# GalCer 18:1;O2/22:1

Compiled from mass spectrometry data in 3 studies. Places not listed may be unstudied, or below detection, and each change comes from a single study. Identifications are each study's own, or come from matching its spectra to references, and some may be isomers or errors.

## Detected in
* brain (Mus musculus): 2 studies
* HAP1 cells (Homo sapiens): 1 study
* HEK293 cells (Homo sapiens): 1 study
* cortical neurons (Mus musculus): 1 study

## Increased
* GBA1 knockout vs wild type — human HEK293 cells — 1.5× (n=15)